# Triglyceride species in subcutaneous MC38 colorectal tumors from control-diet C57BL/6 mice

MC38 is a mouse colon adenocarcinoma line that forms tumors when injected under the skin of C57BL/6 mice. Mice ate a control diet for two months, then received MC38 cells subcutaneously, and the tumors were harvested three weeks later and snap frozen. Neutral lipids were profiled by reversed-phase LC-MS in positive mode, and every species reported is a triacylglycerol named by total acyl carbons and double bonds.

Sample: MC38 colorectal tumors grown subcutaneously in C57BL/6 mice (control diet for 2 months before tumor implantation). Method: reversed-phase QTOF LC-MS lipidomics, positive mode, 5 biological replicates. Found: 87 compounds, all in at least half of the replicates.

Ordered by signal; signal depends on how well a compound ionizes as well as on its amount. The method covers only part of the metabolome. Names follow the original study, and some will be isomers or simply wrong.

  TG 52:3
  TG 54:4
  TG 52:4
  TG 54:5
  TG 50:2
  TG 52:2
  TG 50:1
  TG 50:3
  TG 54:3
  TG 48:1
  TG 54:6
  TG 48:2
  TG 52:1
  TG 48:0
  TG 50:4
  TG 54:2
  TG 56:5
  TG 56:7
  TG 52:5
  TG 48:3
  TG 56:4
  TG 56:8
  TG 54:7
  TG 56:6
  TG 54:1
  TG 46:1
  TG 46:0
  TG 51:3
  TG 52:0
  TG 53:4
  TG 53:3
  TG 51:2
  TG 56:3
  TG 46:2
  TG 50:0
  TG 53:5
  TG 58:9
  TG 50:5
  TG 49:2
  TG 58:8
  TG 56:1
  TG 49:1
  TG 51:4
  TG 58:1
  TG 53:2
  TG 58:2
  TG 56:2
  TG 54:0
  TG 48:4
  TG 58:6
  TG 52:6
  TG 58:10
  TG 55:3
  TG 49:3
  TG 60:2
  TG 46:3
  TG 48:6
  TG 56:0
  TG 44:1
  TG 51:1
  TG 60:3
  TG 58:3
  TG 60:1
  TG 56:9
  TG 60:11
  TG 58:4
  TG 44:2
  TG 60:4
  TG 58:0
  TG 53:1
  TG 55:2
  TG 58:5
  TG 55:1
  TG 42:2
  TG 57:2
  TG 54:8
  TG 49:0
  TG 42:3
  TG 60:5
  TG 51:5
  TG 62:3
  TG 62:1
  TG 62:2
  TG 64:2
  TG 59:3
  TG 56:10
  TG 59:2

The most intense species, TG 52:3, TG 54:4, TG 52:4 and TG 54:5, are the combinations of palmitate, oleate and linoleate typical of mouse storage fat. Subcutaneous tumors can carry adherent or infiltrating fat, so part of this triglyceride signal may come from adipocytes rather than tumor cells.